== Headspace volatiles of Curcuma purpurascens rhizome from Indonesia ==

Curcuma purpurascens, temu tis, is a turmeric relative whose rhizome is used locally as a spice and medicine. Rhizome slices were warmed in headspace vials. The volatiles were sampled by solid-phase microextraction and identified by gas chromatography–mass spectrometry.

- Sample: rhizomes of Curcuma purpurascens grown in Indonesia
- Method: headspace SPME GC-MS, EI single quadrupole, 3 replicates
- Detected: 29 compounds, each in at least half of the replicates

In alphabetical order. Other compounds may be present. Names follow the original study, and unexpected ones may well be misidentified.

metabolite	detected_in
2-Decanol	3/3
2-Decanone	3/3
2-Heptanol	3/3
2-Nonanone	3/3
2-Octanol	3/3
2-Tridecanol	3/3
Alloaromadendrene	2/3
alpha-Campholenal	3/3
alpha-Cubebene	3/3
alpha-Guaiene	3/3
alpha-Phellandrene	3/3
alpha-Pinene	3/3
alpha-Terpineol	3/3
Aristolene	3/3
beta-Guaiene	2/3
beta-Myrcene	3/3
beta-Pinene	3/3
Borneol	3/3
Camphene	3/3
Caryophyllene	3/3
Copaene	2/3
Eucalyptol	3/3
gamma-Muurolene	3/3
Isoborneol	2/3
Isobornyl acetate	2/3
Isoledene	3/3
Limonene	3/3
Linalool	3/3
o-Cymene	3/3

Monoterpenes such as camphene, borneol, isoborneol, isobornyl acetate, eucalyptol and linalool appear alongside sesquiterpenes including caryophyllene, copaene and two guaienes. A series of 2-alkanones and 2-alkanols, from C7 to C13, is also present. Because the identifications rely on spectral library matching, individual sesquiterpene names are tentative.